== Profilin-2 (Pfn2) in Rattus norvegicus [Q9EPC6] ==

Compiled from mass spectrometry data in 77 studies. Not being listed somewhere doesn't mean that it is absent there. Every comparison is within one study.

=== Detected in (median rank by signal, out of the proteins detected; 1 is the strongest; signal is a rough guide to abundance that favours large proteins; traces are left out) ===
- cultured neuronal cells | no. 70 of 6300 (1 study)
- spinal cord | no. 220 of 5500 (4 studies, 120 to 260)
- cerebellar white matter | no. 210 of 4900 (1 study)
- cerebellum molecular layer | no. 260 of 5100 (1 study)
- cerebral cortex | no. 230 of 3900 (1 study)
- PC12 cells | no. 250 of 3600 (3 studies, 100 to 300)
- medial amygdala | no. 290 of 4500 (1 study)
- trigeminal ganglion | no. 310 of 4800 (1 study)
- frontal cortex | no. 380 of 5800 (2 studies, 310 to 440)
- brain | no. 280 of 3000 (8 studies, middle half 190 to 490)
- hippocampus | no. 340 of 4000 (11 studies, middle half 260 to 550)
- spinal dorsal horn | no. 230 of 1700 (1 study)
- muscle | no. 280 of 1400 (1 study)
- skeletal muscle | no. 480 of 2600 (2 studies, 400 to 550)
- ovary | no. 480 of 2400 (1 study)
- visual cortex | no. 500 of 1900 (1 study)
- neocortex | no. 660 of 3300 (1 study)
- lateral septum | no. 710 of 3800 (1 study)
- tibialis anterior muscle | no. 310 of 640 (1 study)
- gastrocnemius muscle | no. 260 of 400 (1 study)
- neurointermediate lobe of pituitary | no. 1100 of 7400 (2 studies)
- nucleus accumbens | no. 1000 of 5900 (2 studies, 790 to 1300)
- cortical neurons | no. 780 of 3300 (2 studies, 130 to 1400)
- testis | no. 760 of 3000 (4 studies, 710 to 1200)
- ependymal cells | no. 520 of 1100 (1 study)
- INS-1E cells | no. 1200 of 6300 (2 studies, 990 to 1500)
- medial prefrontal cortex | no. 1100 of 4500 (1 study)
- oligodendrocyte precursor cells | no. 1000 of 3400 (1 study)
- kidney | no. 1300 of 5100 (5 studies, 1200 to 2200)
- kidney tubules | no. 1400 of 5900 (1 study)
- INS-1 832/13 cells | no. 1100 of 3200 (1 study)
- bronchoalveolar lavage fluid | no. 640 of 1100 (1 study)
- INS-1 cells | no. 1400 of 5000 (1 study)
- plantaris muscle | no. 670 of 1100 (1 study)
- glomerulus | no. 1700 of 6200 (1 study)
- heart primordium | no. 2000 of 7200 (1 study)
- submandibular gland | no. 1700 of 4700 (1 study)
- heart left ventricle | no. 1600 of 3900 (1 study)
- lung | no. 1800 of 5100 (3 studies, 1800 to 3000)
- heart | no. 1700 of 4500 (6 studies, 890 to 4300)
- thymus | no. 1600 of 3800 (1 study)
- cochlea | no. 1300 of 2000 (1 study)
- spleen | no. 1600 of 2600 (1 study)
- primitive heart tube | no. 2700 of 7100 (1 study)
- bone marrow mesenchymal stromal cells | no. 2800 of 7300 (1 study)
- cardiomyocytes | no. 2500 of 4700 (2 studies)
- astrocytes | no. 2300 of 3700 (1 study)

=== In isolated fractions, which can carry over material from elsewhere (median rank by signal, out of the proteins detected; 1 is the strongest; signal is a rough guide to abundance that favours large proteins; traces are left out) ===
- cultured neuronal cells, culture medium | no. 240 of 2900 (1 study)
- INS-1E cells, cytoplasm | no. 390 of 6800 (1 study)
- frontal cortex, synaptosomes | no. 460 of 6700 (1 study)
- hippocampus, synaptoneurosomes | no. 400 of 3800 (1 study)
- PC12 cells, culture medium | no. 280 of 1600 (2 studies, 190 to 360)
- cultured neurons, membranes | no. 460 of 2300 (1 study)
- striatum, membranes | no. 480 of 2400 (1 study)

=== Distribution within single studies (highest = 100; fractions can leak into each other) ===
- brain 100, skeletal muscle 24, testis 10, kidney 4, down to heart 2
- skeletal muscle 100, testis 72, kidney 43, lung 20
- angiotumoroids 100, tumor cell spheroids 60, microvascular fragment spheroids 42
- fractions of INS-1E cells: cytoplasm 100, whole 26, nucleus 2, membranes 1

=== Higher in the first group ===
- angiotumoroid (tumor cells plus microvascular fragments) vs tumor cell spheroid, in angiotumoroids of primary rat breast tumor cells co-cultured with adipose-derived microvascular fragments in low-attachment culture vs spheroids of primary rat breast tumor cells grown in low-attachment culture: 1.6-fold (n=4)
- angiotumoroid (tumor cells plus microvascular fragments) vs microvascular fragment spheroid, in angiotumoroids of primary rat breast tumor cells co-cultured with adipose-derived microvascular fragments in low-attachment culture vs spheroids of rat adipose-derived microvascular fragments grown in low-attachment culture: 2.4-fold (n=4)
- 3 days of differentiation vs undifferentiated myoblasts, in membrane-enriched fraction of rat L6 myoblast cell line differentiated into myotubes: 1.5-fold (n=3)
- 7-day myotubes vs undifferentiated myoblasts, in membrane-enriched fraction of rat L6 myoblast cell line differentiated into myotubes: 2-fold (n=3)
- Tbx18 transduction vs GFP transduction, in neonatal rat ventricular myocytes in culture: 1.5-fold (n=5)

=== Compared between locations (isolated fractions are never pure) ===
- brain vs liver, in Rattus norvegicus: quantified only in brain (n=3)
- cytoplasm vs total lysate, in Rattus norvegicus INS-1E cells: 3-fold higher (n=3)
- membrane fraction vs total lysate, in Rattus norvegicus INS-1E cells: 25-fold lower (n=3)
- nucleus vs total lysate, in Rattus norvegicus INS-1E cells: 18-fold lower (n=3)
- kidney vs lung, in Rattus norvegicus: 2.8-fold higher (n=8, technical repeats)
- liver vs brain, in Rattus norvegicus: quantified only in brain (n=8, technical repeats)
- lung vs kidney, in Rattus norvegicus: 2.1-fold lower (n=4)
- skeletal muscle vs heart, in Rattus norvegicus: 17-fold higher (n=8, technical repeats)
- leg muscle vs kidney, in Rattus norvegicus: 2.5-fold higher (n=4)
- testis vs kidney, in Rattus norvegicus: 1.7-fold higher (n=4)